BP1315 (Universal stress family protein), Bordetella pertussis

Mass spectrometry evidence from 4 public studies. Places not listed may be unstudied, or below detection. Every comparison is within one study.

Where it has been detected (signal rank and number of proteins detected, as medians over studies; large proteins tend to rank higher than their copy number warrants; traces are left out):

cultured cells; #210 of 1500 (4 studies, 27 to 290)

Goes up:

Bordetella pertussis Tohama I bacterial cells grown in Stainer-Scholte medium; JN1 rplN 5'-UTR mutant vs wild type: 3.5-fold (n=3)

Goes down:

Bordetella pertussis Tohama I cultured in Steiner-Scholte medium; iron-depleted vs iron-replete medium, wild type: 2.6-fold (n=4)
Bordetella pertussis Tohama I cultured in Steiner-Scholte medium; iron-depleted vs iron-replete medium, hfq mutant: 2.2-fold (n=4)